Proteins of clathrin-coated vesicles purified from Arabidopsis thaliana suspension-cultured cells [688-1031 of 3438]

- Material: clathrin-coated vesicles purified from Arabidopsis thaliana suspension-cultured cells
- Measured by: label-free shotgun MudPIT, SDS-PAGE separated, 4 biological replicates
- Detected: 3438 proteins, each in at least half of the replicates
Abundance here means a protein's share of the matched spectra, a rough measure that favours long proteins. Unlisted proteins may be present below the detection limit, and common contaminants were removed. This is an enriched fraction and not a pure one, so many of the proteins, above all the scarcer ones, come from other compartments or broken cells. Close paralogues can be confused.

rank	gene	protein	abundance (ppm)	detected_in
688	VIPP1	Membrane-associated protein VIPP1, chloroplastic	220	4/4
689	SHM3	Serine hydroxymethyltransferase 3, chloroplastic	220	3/4
690	At4g29360	Glucan endo-1,3-beta-glucosidase 12	220	3/4
691	NPF8.1	Protein NRT1/ PTR FAMILY 8.1	220	2/4
692	At4g36945	PLC-like phosphodiesterases superfamily protein	210	4/4
693	PAT14	Probable protein S-acyltransferase 14	210	2/4
694	U2A'	U2 small nuclear ribonucleoprotein A'	210	4/4
695	CBSDUF2	DUF21 domain-containing protein At4g14230	210	3/4
696	RHM1	Trifunctional UDP-glucose 4,6-dehydratase/UDP-4-keto-6-deoxy-D-glucose 3,5-epimerase/UDP-4-keto-L-rhamnose-reductase RHM1	210	3/4
697	PRP38	Pre-mRNA-splicing factor 38	210	3/4
698	ALIS3/ALIS1	ALA-interacting subunit 3	210	4/4
699	RACK1B	Small ribosomal subunit protein RACK1y	210	3/4
700	SE	Serrate RNA effector molecule	210	2/4
701	ABCC2	ABC transporter C family member 2	210	3/4
702	DHAR2	Glutathione S-transferase DHAR2	210	4/4
703	At3g23540	alpha/beta-Hydrolases superfamily protein	210	3/4
704	SHM2	Serine hydroxymethyltransferase 2, mitochondrial	210	4/4
705	HIR3	Hypersensitive-induced response protein 3	210	4/4
706	At5g10290	Probable LRR receptor-like serine/threonine-protein kinase At5g10290	210	2/4
707	OPR1	12-oxophytodienoate reductase 1	210	2/4
708	At5g61530	Uncharacterized Rho GTPase-activating protein At5g61530	210	3/4
709	GEM	GLABRA2 expression modulator	200	3/4
710	PXC1	Leucine-rich repeat receptor-like protein kinase PXC1	200	4/4
711	RBL4	RHOMBOID-like protein 4	200	2/4
712	At3g44690	unknown protein	200	2/4
713	RPN1B	26S proteasome non-ATPase regulatory subunit 2 homolog B	200	2/4
714	RPL36B	Large ribosomal subunit protein eL36y	200	3/4
715	A39	Aspartic proteinase 39	200	4/4
716	ACLB-1/ACLB-2	ATP-citrate synthase beta chain protein 1	200	3/4
717	RBR1	Retinoblastoma-related protein 1	200	3/4
718	RPL3B	Large ribosomal subunit protein uL3m	200	4/4
719	RPL35AB/RPL35AD	Large ribosomal subunit protein eL33z	200	3/4
720	AER/P2	NADPH-dependent oxidoreductase 2-alkenal reductase	200	3/4
721	ABCC14	ABC transporter C family member 14	200	3/4
722	BON2	Protein BONZAI 2	200	3/4
723	NPF8.3	Protein NRT1/ PTR FAMILY 8.3	200	2/4
724	UKL1	Uridine/cytidine kinase UKL1, chloroplastic	200	2/4
725	TIF3H1	Eukaryotic translation initiation factor 3 subunit H	200	3/4
726	TRX3	Thioredoxin H3	200	3/4
727	HMT-2	Homocysteine S-methyltransferase 2	200	4/4
728	At5g04885	Glycosyl hydrolase family protein	200	2/4
729	AT1G49670.1	ARP protein (REF)	200	2/4
730	PBL34	Serine/threonine-protein kinase PBL34	200	2/4
731	MSSP2	Monosaccharide-sensing protein 2	200	2/4
732	ENODL17	Early nodulin-like protein 17	200	4/4
733	AMT1-1/AMT1-4	Ammonium transporter 1 member 1	200	3/4
734	RH9/RH53	DEAD-box ATP-dependent RNA helicase 9, mitochondrial	190	4/4
735	HIPL1	HIPL1 protein	190	3/4
736	RPL7D	Large ribosomal subunit protein uL30w	190	4/4
737	SEC24A	Protein transport protein SEC24 A	190	3/4
738	PRL1	Protein pleiotropic regulatory locus 1	190	2/4
739	CSLD3	Cellulose synthase-like protein D3	190	2/4
740	FER1	Ferritin-1, chloroplastic	190	3/4
741	CLB	Calcium-dependent lipid-binding protein	190	4/4
742	KAPP	Protein phosphatase 2C 70	190	4/4
743	RPL31A/RPL31C	Large ribosomal subunit protein eL31z	190	3/4
744	RPL35D	Large ribosomal subunit protein uL29w	190	2/4
745	G6PD5	Glucose-6-phosphate 1-dehydrogenase 5, cytoplasmic	190	2/4
746	MLO1	MLO-like protein 1	190	2/4
747	At1g42440	FUNCTIONS IN: molecular_function unknown	190	2/4
748	CRK3	Cysteine-rich receptor-like protein kinase 3	190	4/4
749	RPL27B	Large ribosomal subunit protein eL27y	190	3/4
750	ABCG34	ABC transporter G family member 34	190	4/4
751	AAP6	Amino acid permease 6	190	2/4
752	CALS10	Callose synthase 10	190	2/4
753	RPS12A	Small ribosomal subunit protein eS12z	190	3/4
754	PIP1-2	Aquaporin PIP1-2	190	3/4
755	At3g58690	Protein kinase superfamily protein	190	4/4
756	NADP-ME2	NADP-dependent malic enzyme 2	190	4/4
757	CAS	Calcium sensing receptor, chloroplastic	190	3/4
758	AAP19-2	AP-1 complex subunit sigma-2	190	4/4
759	VHA-E3	V-type proton ATPase subunit E3	180	3/4
760	INT4	Inositol transporter 4	180	2/4
761	PMI1	Protein PLASTID MOVEMENT IMPAIRED 1	180	2/4
762	At1g21080	DNAJ heat shock N-terminal domain-containing protein	180	4/4
763	CDKB1-1	Cyclin-dependent kinase B1-1	180	3/4
764	AKR4C8	Aldo-keto reductase family 4 member C8	180	4/4
765	CKA2	Casein kinase II subunit alpha-2	180	3/4
766	WDR12	Ribosome biogenesis protein WDR12 homolog	180	4/4
767	At3g47550	RING/FYVE/PHD zinc finger superfamily protein	180	3/4
768	CHLP	Geranylgeranyl diphosphate reductase, chloroplastic	180	3/4
769	GPX6	Probable phospholipid hydroperoxide glutathione peroxidase 6, mitochondrial	180	4/4
770	RPL19C	Large ribosomal subunit protein eL19y	180	4/4
771	At2g03510	SPFH/Band 7/PHB domain-containing membrane-associated protein family	180	3/4
772	AT3G17750.1	Protein kinase superfamily protein	180	2/4
773	CSY2	Citrate synthase 2, peroxisomal	180	3/4
774	LCV2	Protein LIKE COV 2	180	4/4
775	At5g19440	NAD(P)-binding Rossmann-fold superfamily protein	180	3/4
776	MCM7	DNA replication licensing factor MCM7	180	2/4
777	NPF4.3	Protein NRT1/ PTR FAMILY 4.3	180	2/4
778	LACS4	Long chain acyl-CoA synthetase 4	180	2/4
779	At1g34300	G-type lectin S-receptor-like serine/threonine-protein kinase At1g34300	180	2/4
780	At4g10320	Isoleucine--tRNA ligase, cytoplasmic	180	2/4
781	At1g11050	Probable receptor-like protein kinase At1g11050	180	3/4
782	CBL3/CBL2	Calcineurin B-like protein 3	180	3/4
783	AT3G61820.1	Eukaryotic aspartyl protease family protein	180	3/4
784	RTNLB1	Reticulon-like protein B1	180	4/4
785	PNM1	Small ribosomal subunit protein mL104 (rPPR9)	170	4/4
786	At1g80930	MIF4G domain-containing protein / MA3 domain-containing protein	170	2/4
787	PVA42	Vesicle-associated protein 4-2	170	4/4
788	CSY3	Citrate synthase 3, peroxisomal	170	3/4
789	At5g07910	Leucine-rich repeat (LRR) family protein	170	4/4
790	PTP1	Protein-tyrosine-phosphatase PTP1	170	3/4
791	GSA2/GSA1	Glutamate-1-semialdehyde 2,1-aminomutase 2, chloroplastic	170	4/4
792	SEC23F	Protein transport protein SEC23 F	170	3/4
793	AT3G08600.1	Protein of unknown function (DUF1191)	170	3/4
794	ICMEL1	Probable isoprenylcysteine alpha-carbonyl methylesterase ICMEL1	170	4/4
795	At1g61730	Probable transcription factor At1g61730	170	3/4
796	RPP3B	Large ribosomal subunit protein P3y	170	2/4
797	TOM2AH2	Tetraspanin-18	170	3/4
798	CAND1	Cullin-associated NEDD8-dissociated protein 1	170	3/4
799	At4g20440	Small nuclear ribonucleoprotein-associated protein	170	3/4
800	LYM1	LysM domain-containing GPI-anchored protein 1	170	3/4
801	PAT1	Anthranilate phosphoribosyltransferase, chloroplastic	170	3/4
802	RPL14A	Large ribosomal subunit protein eL14z	170	3/4
803	FAAH	Fatty acid amide hydrolase	170	3/4
804	EIF4A3	Eukaryotic initiation factor 4A-III homolog	170	3/4
805	AT3G09980.1	Family of unknown function (DUF662)	170	3/4
806	PRF1	Profilin-1	170	3/4
807	RPL7A	Large ribosomal subunit protein uL30z	170	3/4
808	VAMP714	Vesicle-associated membrane protein 714	170	4/4
809	SEC5A	Exocyst complex component SEC5A	170	3/4
810	VHA-B2	V-type proton ATPase subunit B2	170	3/4
811	At3g06530	Uncharacterized protein At3g06530	170	3/4
812	ADH1	Alcohol dehydrogenase class-P	170	3/4
813	EIF6-2	Eukaryotic translation initiation factor 6-2	170	4/4
814	VPS35C	Vacuolar protein sorting-associated protein 35C	170	3/4
815	At3g18790	FUNCTIONS IN: molecular_function unknown	170	3/4
816	ABCF1	ABC transporter F family member 1	170	2/4
817	At1g27090	glycine-rich protein	170	2/4
818	SWA1	Protein SLOW WALKER 1	170	2/4
819	PI4KA1	Phosphatidylinositol 4-kinase alpha 1	170	2/4
820	RH8	DEAD-box ATP-dependent RNA helicase 8	170	2/4
821	At1g10580	Transducin/WD40 repeat-like superfamily protein	170	2/4
822	CCT3	T-complex protein 1 subunit gamma	170	2/4
823	At5g10190	Major facilitator superfamily protein	170	3/4
824	AT3G24160.1	putative type 1 membrane protein	170	4/4
825	EIF(ISO)4G2	Eukaryotic translation initiation factor isoform 4G-2	160	3/4
826	RPL28A	Large ribosomal subunit protein eL28z	160	3/4
827	PLC2/PLC7	Phosphoinositide phospholipase C 2	160	3/4
828	SWA2	Protein SLOW WALKER 2	160	3/4
829	RPL10AC	Large ribosomal subunit protein uL1x	160	3/4
830	GRF4	14-3-3-like protein GF14 phi	160	4/4
831	At5g65960	GTP binding	160	4/4
832	At1g18850	unknown protein	160	3/4
833	GRDP1	Glycine-rich domain-containing protein 1	160	3/4
834	TDR	Leucine-rich repeat receptor-like protein kinase TDR	160	3/4
835	RUK	Serine/threonine-protein kinase RUNKEL	160	3/4
836	At2g20060	Ribosomal protein L4/L1 family	160	3/4
837	At1g03050/At4g02650	Putative clathrin assembly protein At1g03050	160	3/4
838	At1g26460	Pentatricopeptide repeat-containing protein At1g26460, mitochondrial	160	3/4
839	ABCE2	ABC transporter E family member 2	160	2/4
840	PATL1	Patellin-1	160	2/4
841	PLDALPHA1	Phospholipase D alpha 1	160	3/4
842	At3g11800	unknown protein	160	4/4
843	SUS1	Sucrose synthase 1	160	4/4
844	HIPP26	Heavy metal-associated isoprenylated plant protein 26	160	3/4
845	RABA1G	Ras-related protein RABA1g	160	4/4
846	RABA4A	Ras-related protein RABA4a	160	4/4
847	CYP18-4	Peptidyl-prolyl cis-trans isomerase CYP18-4	160	3/4
848	At4g26910/At5g55070	Dihydrolipoyllysine-residue succinyltransferase component of 2-oxoglutarate dehydrogenase complex 2, mitochondrial	160	4/4
849	BIP1	Heat shock 70 kDa protein BIP1	160	3/4
850	THRRS	Threonine--tRNA ligase, mitochondrial 1	160	3/4
851	At3g09570	Lung seven transmembrane receptor family protein	160	3/4
852	CPK23	Calcium-dependent protein kinase 23	160	3/4
853	ABCA9	ABC transporter A family member 9	160	2/4
854	At5g41770	crooked neck protein, putative / cell cycle protein, putative	160	2/4
855	AT4G38350.1		160	2/4
856	At3g46280	protein kinase-related	150	3/4
857	At5g39590	TLD-domain containing nucleolar protein	150	3/4
858	PYD3	Beta-ureidopropionase	150	2/4
859	ERF1-2/ERF1-3	Eukaryotic peptide chain release factor subunit 1-2	150	3/4
860	P23-1	Co-chaperone protein p23-1	150	4/4
861	AT1G53165.1	Protein kinase superfamily protein	150	3/4
862	IDH5	Isocitrate dehydrogenase [NAD] catalytic subunit 5, mitochondrial	150	3/4
863	ALA3	Phospholipid-transporting ATPase 3	150	3/4
864	SCD2	Coiled-coil domain-containing protein SCD2	150	4/4
865	RABA1A	Ras-related protein RABA1a	150	4/4
866	At2g47060	Probable receptor-like protein kinase At2g47060	150	4/4
867	NRPB3	DNA-directed RNA polymerases II, IV and V subunit 3	150	3/4
868	At3g55430	O-Glycosyl hydrolases family 17 protein	150	3/4
869	At3g18760	Translation elongation factor EF1B/ribosomal protein S6 family protein	150	3/4
870	RPL30A	Large ribosomal subunit protein eL30z	150	3/4
871	At4g21700	Protein of unknown function (DUF2921)	150	2/4
872	NRAMP2	Metal transporter Nramp2	150	2/4
873	PRS5	Ribose-phosphate pyrophosphokinase 5, chloroplastic	150	3/4
874	STP13	Sugar transport protein 13	150	4/4
875	At3g47520	Malate dehydrogenase, chloroplastic	150	4/4
876	VTE3	2-methyl-6-phytyl-1,4-hydroquinone methyltransferase, chloroplastic	150	4/4
877	At2g47710	Adenine nucleotide alpha hydrolases-like superfamily protein	150	3/4
878	BSK8	Serine/threonine-protein kinase BSK8	150	3/4
879	At3g01560	Protein of unknown function (DUF1421)	150	3/4
880	At2g27260	Late embryogenesis abundant (LEA) hydroxyproline-rich glycoprotein family	150	3/4
881	HDG6	Homeobox-leucine zipper protein HDG6	150	2/4
882	RBOHD	Respiratory burst oxidase homolog protein D	150	2/4
883	At1g02180	ferredoxin-related	150	4/4
884	At1g14810	semialdehyde dehydrogenase family protein	150	4/4
885	At2g34460	Uncharacterized protein At2g34460, chloroplastic	150	4/4
886	At5g64030	Probable methyltransferase PMT26	150	3/4
887	RABB1B	Ras-related protein RABB1b	150	4/4
888	ARA1	L-arabinokinase	150	2/4
889	AT4G22010.1	SKU5 similar 4	150	2/4
890	At4g18465	Probable pre-mRNA-splicing factor ATP-dependent RNA helicase DEAH9	150	2/4
891	PUB41	U-box domain-containing protein 41	150	2/4
892	SPHK1	Sphingosine kinase 1	150	2/4
893	DRP1A	Phragmoplastin DRP1A	150	3/4
894	RPL24A/RPL24B	Large ribosomal subunit protein eL24z	140	2/4
895	At5g03660	Family of unknown function (DUF662)	140	3/4
896	RPS11C	Small ribosomal subunit protein uS17x	140	3/4
897	AT1G23890	NHL domain-containing protein	140	3/4
898	RABA5B	Ras-related protein RABA5b	140	4/4
899	DHS2	Phospho-2-dehydro-3-deoxyheptonate aldolase 2, chloroplastic	140	3/4
900	AT5G42150.1	Glutathione S-transferase family protein	140	4/4
901	TET7	Tetraspanin-7	140	4/4
902	OFUT14	O-fucosyltransferase 14	140	2/4
903	At1g26850	Probable methyltransferase PMT2	140	2/4
904	SDC	Serine decarboxylase	140	2/4
905	OCT7	Organic cation/carnitine transporter 7	140	2/4
906	CBC2	Serine/threonine-protein kinase 52	140	2/4
907	RH7	DEAD-box ATP-dependent RNA helicase 7	140	2/4
908	PCK1	Phosphoenolpyruvate carboxykinase (ATP) 1	140	2/4
909	PRP40A	Pre-mRNA-processing protein 40A	140	2/4
910	TMK1	Receptor protein kinase TMK1	140	2/4
911	At5g64270	splicing factor, putative	140	2/4
912	At3g08930	LIMR family protein At3g08930	140	3/4
913	RABA4B	Ras-related protein RABA4b	140	3/4
914	At3g58660	Ribosomal protein L1p/L10e family	140	3/4
915	At5g14170	SWI/SNF complex component SNF12 homolog	140	3/4
916	SMD1B	Small nuclear ribonucleoprotein SmD1b	140	4/4
917	AT3G52500.1	Eukaryotic aspartyl protease family protein	140	3/4
918	CCT2	T-complex protein 1 subunit beta	140	4/4
919	RD19A	Cysteine protease RD19A	140	3/4
920	TIC110	Protein TIC110, chloroplastic	140	3/4
921	At1g31850	Probable methyltransferase PMT20	140	2/4
922	At3g19300	Protein kinase superfamily protein	140	2/4
923	RAE1	Protein RAE1	140	3/4
924	RPL28C	Large ribosomal subunit protein eL28y	140	3/4
925	AT5G64670.1	Ribosomal protein L18e/L15 superfamily protein	140	3/4
926	GDI1	Guanosine nucleotide diphosphate dissociation inhibitor 1	140	4/4
927	SEC1B	Protein transport Sec1b	140	4/4
928	At5g14120	Major facilitator superfamily protein	130	2/4
929	AT5G35430.1	Tetratricopeptide repeat (TPR)-like superfamily protein	130	2/4
930	EIF(ISO)4G1	Eukaryotic translation initiation factor isoform 4G-1	130	2/4
931	APUM24	Pumilio homolog 24	130	2/4
932	At2g32450	Uncharacterized TPR repeat-containing protein At2g32450	130	2/4
933	AT5G66200.1	armadillo repeat only 2	130	3/4
934	GRF6	14-3-3-like protein G-BOX factor 14 lambda	130	3/4
935	AT1G15420.1		130	3/4
936	RRP5	rRNA biogenesis protein RRP5	130	3/4
937	At2g39805	Integral membrane Yip1 family protein	130	3/4
938	RABF1	Ras-related protein RABF1	130	4/4
939	PDCB5	PLASMODESMATA CALLOSE-BINDING PROTEIN 5	130	3/4
940	115654	alpha casein, S2 CONTROL PROTEIN [115654]	130	3/4
941	VHA-a2	V-type proton ATPase subunit a2	130	2/4
942	AT1G78880.1	Ubiquitin-specific protease family C19-related protein	130	2/4
943	CuAOgamma1	Amine oxidase [copper-containing] gamma 1	130	2/4
944	At2g18720	Translation elongation factor EF1A/initiation factor IF2gamma family protein	130	2/4
945	At5g42720	Glycosyl hydrolase family 17 protein	130	2/4
946	At2g16250	Probable LRR receptor-like serine/threonine-protein kinase At2g16250	130	2/4
947	RABE1D	Ras-related protein RABE1d	130	4/4
948	CCX4	Cation/calcium exchanger 4	130	4/4
949	At1g65030	Transducin/WD40 repeat-like superfamily protein	130	3/4
950	NLE1	Notchless protein homolog	130	3/4
951	At5g38830	Cysteine--tRNA ligase 2, cytoplasmic	130	3/4
952	At4g40050	Protein of unknown function (DUF3550/UPF0682)	130	3/4
953	At2g23820	Metal-dependent phosphohydrolase	130	3/4
954	At2g44790	Uclacyanin-2	130	4/4
955	At5g11200	RNA helicase	130	3/4
956	RS2Z32	Serine/arginine-rich splicing factor RS2Z32	130	3/4
957	At5g22100	Probable RNA 3'-terminal phosphate cyclase-like protein	130	2/4
958	UGT80B1	Sterol 3-beta-glucosyltransferase UGT80B1	130	2/4
959	RPN2A	26S proteasome non-ATPase regulatory subunit 1 homolog A	130	2/4
960	IMPA1/IMPA2	Importin subunit alpha-1	130	3/4
961	G6PD3/G6PD2	Glucose-6-phosphate 1-dehydrogenase 3, chloroplastic	130	3/4
962	At1g60770	Large ribosomal subunit protein mL101 (rPPR4)	130	3/4
963	GPX5	Probable glutathione peroxidase 5	130	3/4
964	At3g13160	Small ribosomal subunit protein mS79 (rPPR3b)	130	4/4
965	NPSN13	Novel plant SNARE 13	130	4/4
966	AT3G01810	FUNCTIONS IN: molecular_function unknown	130	3/4
967	MDAR1	Monodehydroascorbate reductase 1, peroxisomal	130	3/4
968	AT1G60850.1		130	2/4
969	YSL7	Probable metal-nicotianamine transporter YSL7	130	2/4
970	AHK4	Histidine kinase 4	130	2/4
971	At1g08880	Probable histone H2AXa	130	3/4
972	PVA41	Vesicle-associated protein 4-1	130	4/4
973	VSR6	Vacuolar-sorting receptor 6	130	4/4
974	TOC34	Translocase of chloroplast 34, chloroplastic	120	4/4
975	BSK5	Serine/threonine-protein kinase BSK5	120	3/4
976	GRF2	14-3-3-like protein GF14 omega	120	4/4
977	At5g19230	Uncharacterized GPI-anchored protein At5g19230	120	4/4
978	AGM1	Arabinogalactan O-methyltransferase 1	120	4/4
979	AT5G25754	RNA polymerase I-associated factor PAF67	120	4/4
980	CALS3	Callose synthase 3	120	2/4
981	At1g54610	Probable serine/threonine-protein kinase At1g54610	120	2/4
982	TOC159	Translocase of chloroplast 159, chloroplastic	120	2/4
983	At2g01810	PHD finger protein At2g01810	120	2/4
984	SKIP	SNW/SKI-interacting protein	120	2/4
985	ALA10	Phospholipid-transporting ATPase 10	120	2/4
986	PRP19A	Pre-mRNA-processing factor 19 homolog 1	120	2/4
987	OFUT36	O-fucosyltransferase 36	120	2/4
988	ABCF4	ABC transporter F family member 4	120	2/4
989	GAPB	Glyceraldehyde-3-phosphate dehydrogenase GAPB, chloroplastic	120	2/4
990	RFC5	Replication factor C subunit 5	120	2/4
991	BAM1	Leucine-rich repeat receptor-like serine/threonine-protein kinase BAM1	120	2/4
992	At1g76810	eukaryotic translation initiation factor 2 (eIF-2) family protein	120	2/4
993	ABCB11	ABC transporter B family member 11	120	2/4
994	At1g06840	Probable LRR receptor-like serine/threonine-protein kinase At1g06840	120	2/4
995	CRK4	CDPK-related kinase 4	120	2/4
996	COBL2	COBRA-like protein 2	120	2/4
997	PBL1	Probable serine/threonine-protein kinase PBL1	120	2/4
998	At5g26800	FUNCTIONS IN: molecular_function unknown	120	3/4
999	At3g44190	FAD/NAD(P)-binding oxidoreductase family protein	120	4/4
1000	RPS2	Small ribosomal subunit protein uS2m	120	3/4
1001	APY2	Apyrase 2	120	3/4
1002	At1g73110	P-loop containing nucleoside triphosphate hydrolases superfamily protein	120	3/4
1003	ALEU	Thiol protease aleurain	120	4/4
1004	GAE6	UDP-glucuronate 4-epimerase 6	120	3/4
1005	AT2G43320	S-adenosyl-L-methionine-dependent methyltransferases superfamily protein	120	3/4
1006	CPN60B2/CPN60B3	Chaperonin 60 subunit beta 2, chloroplastic	120	3/4
1007	At1g11820	Glucan endo-1,3-beta-glucosidase 1	120	3/4
1008	RPN3B	26S proteasome non-ATPase regulatory subunit 3 homolog B	120	4/4
1009	At5g65687	Probable sphingolipid transporter spinster homolog 1	120	3/4
1010	ENODL14	Early nodulin-like protein 14	120	2/4
1011	AT3G44850.1	Protein kinase superfamily protein	120	2/4
1012	RPS10C	Small ribosomal subunit protein eS10x	120	2/4
1013	TIF4A-3	Eukaryotic initiation factor 4A-3	120	3/4
1014	SC35	Serine/arginine-rich splicing factor SC35	120	3/4
1015	CESA1	Cellulose synthase A catalytic subunit 1 [UDP-forming]	120	2/4
1016	At4g02010	Protein kinase superfamily protein	120	2/4
1017	At3g62120	Proline--tRNA ligase, cytoplasmic	120	2/4
1018	At5g06110	Cell division related protein-like	120	2/4
1019	At5g22840	Protein kinase superfamily protein	120	2/4
1020	At5g49930	zinc knuckle (CCHC-type) family protein	120	2/4
1021	PBS1	Serine/threonine-protein kinase PBS1	120	4/4
1022	NPSN11	Novel plant SNARE 11	120	3/4
1023	At1g34750	Probable protein phosphatase 2C 10	120	3/4
1024	S-ACP-DES6	Stearoyl-[acyl-carrier-protein] 9-desaturase 6, chloroplastic	120	3/4
1025	RPL19B	Large ribosomal subunit protein eL19z	120	3/4
1026	RPT5B	26S proteasome regulatory subunit 6A homolog B	110	3/4
1027	NOP5-1	Probable nucleolar protein 5-1	110	3/4
1028	CPSF100	Cleavage and polyadenylation specificity factor subunit 2	110	3/4
1029	YKT61	VAMP-like protein YKT61	110	4/4
1030	EULS3	Ricin B-like lectin EULS3	110	3/4
1031	RD21B	Probable cysteine protease RD21B	110	3/4